**Hmmr Hyaluronan mediated motility receptor, Mus musculus [Q00547]**

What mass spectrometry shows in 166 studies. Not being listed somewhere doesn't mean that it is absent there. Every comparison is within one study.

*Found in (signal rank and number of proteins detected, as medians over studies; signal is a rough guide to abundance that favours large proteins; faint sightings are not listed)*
• Th17 cells [rank 480 of 6000 (1 study)]
• B16-F10 cells [rank 840 of 7400 (1 study)]
• CGR8 cells [rank 840 of 6000 (1 study)]
• ML-1 cells [rank 930 of 7000 (1 study)]
• lymph node T cells [rank 1300 of 7000 (1 study)]
• E0771 cells [rank 1200 of 6000 (1 study)]
• Pfa1 cells [rank 1000 of 4100 (1 study)]
• Th2 cells [rank 1400 of 7200 (2 studies, 1200 to 1700)]
• MH22a cells [rank 1400 of 6300 (1 study)]
• spermatocytes [rank 1700 of 7000 (1 study)]
• B cells [rank 2000 of 7500 (1 study)]
• gastruloids [rank 1600 of 5000 (1 study)]
• pre-B cells [rank 1300 of 3100 (1 study)]
• embryonic stem cells [rank 1700 of 5000 (24 studies, middle half 1200 to 2200)]
• Neuro-2a cells [rank 2000 of 6900 (3 studies, 2000 to 3500)]
• cortical GFP-negative cells [rank 1600 of 3900 (2 studies, 780 to 2300)]
• Ba/F3 cells [rank 2000 of 5700 (1 study)]
• NIH-3T3 cells [rank 2100 of 5700 (3 studies, 850 to 2100)]
• CD8+ T cells [rank 2300 of 6700 (8 studies, middle half 2100 to 3100)]
• round spermatids [rank 2400 of 7000 (1 study)]
• bone marrow-derived macrophages [rank 2300 of 6300 (3 studies, 2200 to 3500)]
• leukemia stem cells [rank 2200 of 6100 (2 studies, 140 to 4400)]
• NSC-34 cells [rank 2400 of 6300 (1 study)]
• cytotoxic T cells [rank 2500 of 6600 (5 studies, 1700 to 3300)]
• spermatogonia [rank 2500 of 5900 (2 studies, 2300 to 2700)]
• T cells [rank 2800 of 6800 (2 studies, 2300 to 3200)]
• neuroblastoma tumor [rank 3100 of 8200 (2 studies, 2300 to 3800)]
• head [rank 2600 of 5800 (1 study)]
• BV-2 cells [rank 2700 of 6200 (3 studies, 2400 to 4600)]
• blood progenitor cells [rank 3200 of 8300 (1 study)]
• neural stem cells [rank 2800 of 6000 (2 studies, 2000 to 3500)]
• posterior presomitic mesoderm [rank 3100 of 7400 (1 study)]
• pancreatic cancer organoids [rank 2600 of 5100 (1 study)]
• MutuDC cells [rank 3000 of 6400 (1 study)]
• immortalized macrophages [rank 2600 of 4900 (1 study)]
• embryo [rank 2800 of 5700 (1 study)]
• N9 microglia [rank 2900 of 6300 (1 study)]
• tenocytes [rank 2900 of 6200 (1 study)]
• spinal cord neural stem cells [rank 2700 of 5400 (1 study)]
• Hepa 1-6 cells [rank 3300 of 7800 (1 study)]
• B16 cells [rank 2800 of 5600 (1 study)]
• embryonic fibroblasts [rank 3000 of 6400 (17 studies, middle half 2100 to 4000)]
• pluripotent stem cells [rank 3200 of 7000 (1 study)]
• somites [rank 3500 of 7500 (1 study)]
• anterior presomitic mesoderm [rank 3500 of 7500 (1 study)]
• blastocyst [rank 2900 of 5100 (2 studies, 2000 to 3800)]
• spleen [rank 3400 of 7000 (4 studies, 2800 to 4500)]
• skeletal muscle [rank 2500 of 3700 (1 study)]
• CLU177 cells [rank 2600 of 4100 (1 study)]
• mini-oocytes [rank 3200 of 6000 (1 study)]
• MIN6 cells [rank 3800 of 8300 (1 study)]
• bone marrow inflammatory monocytes [rank 3400 of 6700 (1 study)]
• CD4+ T cells [rank 3500 of 6600 (4 studies, 2300 to 4400)]
• lung adenocarcinoma cells [rank 3200 of 5500 (1 study)]
• mIMCD-3 cells [rank 3100 of 5100 (2 studies, 2500 to 3700)]
• γδT17 cells [rank 3500 of 6100 (1 study)]
• kidney medullary cells [rank 2900 of 4200 (1 study)]
• Hoxb8 progenitor cells [rank 3100 of 4800 (1 study)]
• MEF cells [rank 3300 of 5100 (1 study)]
• colon epithelial cells [rank 3600 of 6200 (2 studies, 2200 to 5100)]
• IMG microglial cells [rank 4200 of 8100 (1 study)]
• C2C12 cells [rank 4000 of 7200 (1 study)]
• J774A.1 cells [rank 3600 of 5900 (1 study)]
• activated splenocytes [rank 3400 of 5000 (1 study)]
• hepatoma cells [rank 4600 of 8600 (1 study)]
• embryo head [rank 4300 of 7400 (1 study)]
• testis [rank 5000 of 9600 (2 studies, 4200 to 5700)]
• femur [rank 4000 of 6200 (1 study)]
• mast cells [rank 4300 of 6600 (1 study)]
• cardiac outflow tract [rank 4200 of 6200 (1 study)]
• cortical astrocytes [rank 4400 of 6500 (1 study)]
• muscle stem cells [rank 4600 of 6900 (1 study)]
• hematopoietic progenitor cells [rank 4500 of 6600 (1 study)]
• striatum [rank 4900 of 7800 (1 study)]

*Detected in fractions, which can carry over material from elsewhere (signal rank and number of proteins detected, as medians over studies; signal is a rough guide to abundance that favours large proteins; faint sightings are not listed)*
• embryonic stem cells, mitotic chromosomes [rank 300 of 3100 (1 study)]
• RAW264.7 cells, phagosomes [rank 540 of 2800 (1 study)]
• embryonic stem cells, nuclear extract [rank 920 of 3800 (1 study)]
• stem cells, chromatin [rank 990 of 4300 (1 study)]
• embryonic stem cells, cytosol [rank 910 of 3300 (1 study)]
• embryonic stem cells, chromatin [rank 1600 of 7900 (1 study)]
• embryonic stem cells, nucleus [rank 1600 of 6700 (1 study)]
• pluripotent stem cells, chromatin [rank 1700 of 5600 (1 study)]

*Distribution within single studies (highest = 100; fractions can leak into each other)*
• fractions of neural stem cells: cytosol 100, whole 49, nucleus 30

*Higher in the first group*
• anti-CD40 + IL-4 (40 h) vs naive [B cells purified from lymph nodes of adult C57BL/6 mice]: quantified only in CD40 + IL-4 (n=3)
• anti-IgM (40 h) vs naive [B cells purified from lymph nodes of adult C57BL/6 mice]: quantified only in IgM (n=3)
• anti-IgM + anti-CD40 (40 h) vs naive [B cells purified from lymph nodes of adult C57BL/6 mice]: quantified only in IgM + CD40 (n=3)
• anti-IgM + anti-CD40 + IL-4 (40 h) vs naive [B cells purified from lymph nodes of adult C57BL/6 mice]: quantified only in IgM + CD40 + IL-4 (n=3)
• anti-IgM + IL-4 (40 h) vs naive [B cells purified from lymph nodes of adult C57BL/6 mice]: quantified only in IgM + IL-4 (n=3)
• blastocyst vs full-grown oocyte [blastocysts from C57BL/6J female x PWK/PhJ male mice, cultured in vitro from 8-cell embryos vs full-grown oocytes of C57BL/6J female mice]: quantified only in Blastocyst (n=2)
• T-cadherin siRNA vs control siRNA [C2C12 mouse myotubes]: 4.9x (n=4)
• Acly shRNA knockdown vs control [mouse C3H10T1/2 cells]: 1.6x (n=3)
• late G1 (high phospho-Rb) vs G0/early G1 (low phospho-Rb) [activated OT-1 CD8 T cells expanded in culture from mouse lymph nodes, fixed and sorted by cell cycle phase]: 3.2x (n=3)
• S phase vs late G1 phase [activated OT-1 CD8 T cells expanded in culture from mouse lymph nodes, fixed and sorted by cell cycle phase]: 3.1x (n=3)
• G2 and M phase vs late G1 phase [activated OT-1 CD8 T cells expanded in culture from mouse lymph nodes, fixed and sorted by cell cycle phase]: 5x (n=3)
• 24 h of epiblast-like cell induction vs untreated [mouse embryonic stem cells (E14TG2a) differentiated towards epiblast-like cells]: 1.6x (n=4)
• serum/LIF steady state vs 2iL ground state [mouse E14Tg2a embryonic stem cells]: 1.9x (n=3)
• epiblast-like stem cells (72 h) vs 2iL ground state [mouse E14Tg2a embryonic stem cells]: 1.7x (n=3)
• 2iL to serum/LIF for 1 day vs 2iL [mouse E14Tg2a embryonic stem cells]: 2.1x (n=3)
• 2iL to serum/LIF for 3 days vs 2iL [mouse E14Tg2a embryonic stem cells]: 2.1x (n=3); this study has 2 more such comparisons
• G2 and M phase vs G1 phase [mouse E14 embryonic stem cells, fixed and sorted by cell cycle phase]: 3.6x (n=3)
• epiblast-like cells (48 h differentiation) vs naive embryonic stem cells, both wild type [epiblast-like cells differentiated for 48 h from mouse J1 embryonic stem cells vs naive mouse J1 embryonic stem cells cultured in 2i/LIF]: 1.7x (n=3)
• Kras G12D induction (doxycycline 24 h) vs uninduced [mouse iKras pancreatic ductal adenocarcinoma cells]: 3x (n=2)
• Pam3CSK4 priming then transfected Kdo2-lipid A vs untreated [immortalized bone-marrow-derived macrophages from mice]: quantified only in Primed + Kdo2 (n=3)
• Pam3CSK4 priming then transfected lipid IVa vs untreated [immortalized bone-marrow-derived macrophages from mice]: quantified only in Primed + IVa (n=3)
• late 2-cell embryo vs late 1-cell embryo [mouse oocytes and preimplantation embryos]: quantified only in late 2-cell (n=3)
• low arginine vs normal arginine medium, both with DMSO [mouse MBEC4 brain microvascular endothelial cells]: 1.8x (n=3)
• low arginine vs normal arginine medium, both with GCN2iB [mouse MBEC4 brain microvascular endothelial cells]: 1.9x (n=3)
• tirapazamine-resistant subline (kept in 5 µM tirapazamine) vs parental line [mouse MH22a hepatoma cells]: 1.5x (n=3)
• morula vs 8-cell embryo [mouse oocytes and preimplantation embryos]: 2x (n=3)
• S phase vs G1 phase [mouse NIH3T3 fibroblasts, fixed and sorted by cell cycle phase]: 3.6x (n=4)
• G2 and M phase vs G1 phase [mouse NIH3T3 fibroblasts, fixed and sorted by cell cycle phase]: 9x (n=4)
• Psmb7 knockout vs ROSA control knockout, both stimulated with LPS [RAW264.7-Dox-Cas9 mouse macrophage cells with Cas9 induced by doxycycline]: 1.6x (n=3)
• zygotene vs leptotene spermatocytes [sorted male germ cells from mouse testis]: 2.1x (n=3)
• Mov10l1 conditional knockout vs littermate control [testes of adult mice]: 3x (n=5)

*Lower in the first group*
• Eif4a1 knockout vs wild type [splenic B cells from Cd23-cre mice activated for 24 h on CD40L-expressing feeder cells with IL-4]: 10x (n=3)
• TLR9 ligand added vs none, in Rock1 knockout B cells stimulated with anti-IgM and anti-CD40 [splenic CD23+ B cells from mice, purified and stimulated in vitro]: 1.4x (n=4)
• 24 h starvation vs untreated [cultured Kras-driven mouse cancer cells (PMXS vector control line)]: 1.3x (n=3)
• AGN192403 vs vehicle [anti-CD3-activated CD8 T cells from spleens of OT-I/Cas9 mice, expanded in culture]: 1.6x (n=3)
• Foxk1 knockout vs wild type, CD3/CD28 stimulation for 24 h [CD8+ T cells from wild-type mice]: 1.8x (n=4)
• CYLD-deficient vs wild-type, day 3 of reprogramming [mouse embryonic fibroblasts and early iPSC colonies during reprogramming with Yamanaka factors]: 1.9x (n=3)
• Ctu1 knockout vs control, both with 50 nM rapamycin [mouse EPP2 pancreatic cancer cells with doxycycline-induced Cas9]: 1.6x (n=5)
• Elp3 knockout vs control, both with 50 nM rapamycin [mouse EPP2 pancreatic cancer cells with doxycycline-induced Cas9]: 1.6x (n=5)
• 50 nM rapamycin (40 h) vs DMSO in Ctu1 knockout cells [mouse EPP2 pancreatic cancer cells with doxycycline-induced Cas9]: 1.8x (n=5)
• 50 nM rapamycin (40 h) vs DMSO in Elp3 knockout cells [mouse EPP2 pancreatic cancer cells with doxycycline-induced Cas9]: 1.7x (n=5)
• 48 h vs 0 h [mouse embryonic stem cell-derived gastruloids]: 2x (n=3)
• 72 h vs 0 h [mouse embryonic stem cell-derived gastruloids]: 2.5x (n=3)
• 96 h vs 0 h [mouse embryonic stem cell-derived gastruloids]: 2.6x (n=3)
• 120 h vs 0 h [mouse embryonic stem cell-derived gastruloids]: 2.7x (n=3)
• day 4 neutrophils vs day 0 progenitors, control cells [neutrophils differentiated from mouse Hoxb8 cells for 4 days vs mouse Hoxb8 cell-derived progenitors, before differentiation]: 2x (n=3)
• LPS (6 h) vs untreated [immortalised bone marrow-derived macrophages (iBMDM) from mice, control sgRNA]: 1.9x (n=4)
• LPS (24 h) vs untreated, in MARCKS knockout cells [immortalized mouse macrophages with CRISPR MARCKS knockout]: 1.7x (n=3)
• Mycobacterium tuberculosis infection (MOI 5, 24 h) vs uninfected [J774.2 mouse macrophage cells]: 2.3x (n=3)
• 450 mOsm/l medium vs 350 mOsm/l control, both at 37 °C [quiescent primary lung fibroblasts from mice, grown to confluence in culture]: 1.5x (n=2)
• 32 °C vs 37 °C, both in 350 mOsm/l medium [quiescent primary lung fibroblasts from mice, grown to confluence in culture]: 1.5x (n=2)
• IgE and IL-33 vs untreated [cultured primary mouse mast cells]: 1.7x (n=4)
• IgE, IL-4 and IL-33 vs untreated [cultured primary mouse mast cells]: 2.6x (n=4)
• CpG vs mock [MutuDC dendritic cell line from mouse]: 2.4x (n=3)
• rd10 (vehicle-treated) vs normal C57BL/6J [neural retina of mice at postnatal day 18]: 3x (n=4)
• day 3 vs day 1 after plating, wild-type Erk1 [NIH3T3 mouse fibroblast stable clones expressing human Erk1]: 3.1x (n=3)
• day 3 vs day 1 after plating, Erk1 R84S [NIH3T3 mouse fibroblast stable clones expressing human Erk1]: 2.4x (n=3)
• day 3 vs day 1 after plating, Erk1 R84H [NIH3T3 mouse fibroblast stable clones expressing human Erk1]: 2.2x (n=3)
• IFN-γ activation vs resting [phagosomes isolated from RAW264.7 mouse macrophages]: 4x (n=3)
• LPS vs untreated, in ROSA control knockout cells [RAW264.7-Dox-Cas9 mouse macrophage cells with Cas9 induced by doxycycline]: 2x (n=3)
• round spermatids vs late diplotene spermatocytes [sorted male germ cells from mouse testis]: 3x (n=3)
• 4 weeks vs 1 week of age [spleen of C57BL/6J mice]: 2.4x (n=10)

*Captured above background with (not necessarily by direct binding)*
• flow-sorted mitotic chromosomes vs mitotic lysate pellet [mitotic lysate pellet of metaphase-arrested mouse E14Tg2a embryonic stem cells]: 5.2x (n=3)
• FLAG-Eif4a2 isoform 1 pull-down vs empty FLAG vector [anti-FLAG pull-downs from Eif4a2-knockout mouse embryonic stem cells]: 4.6x (n=3)
• Biotin-pd7SK pull-down vs scrambled Biotin-scr control [streptavidin pull-downs with biotinylated RNA oligonucleotides from lysate of mouse NSC-34 cells]: 75x (n=3)

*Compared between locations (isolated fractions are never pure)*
• GFP-positive interneurons vs GFP-negative cells, both sham [Mus musculus]: 2x lower (n=6)
• lung vs liver [Mus musculus membranes]: quantified only in Liver untreated (n=3)
• nucleus vs whole cell input [mouse neural stem cells]: 1.6x lower (n=4)
• nucleus vs cytosol [mouse neural stem cells]: 3x lower (n=4)

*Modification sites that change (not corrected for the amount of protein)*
• S20 phosphorylation (Q00547): etoposide (0.5 µM, 4 h) vs untreated [mouse embryonic stem cells grown in SILAC medium]: 5.5x lower (n=2)
• S50 phosphorylation (Q00547): 72 h of epiblast-like cell induction vs untreated [mouse embryonic stem cells (E14TG2a) differentiated towards epiblast-like cells]: 8.6x lower (n=4)
• S50 phosphorylation (UID34224): 1 Gy X-rays vs unirradiated, 4 h after irradiation, in Xrcc5 (Ku80) knockout cells [Xrcc5 (Ku80) knockout mouse IB10 embryonic stem cells]: 2.1x higher (n=4)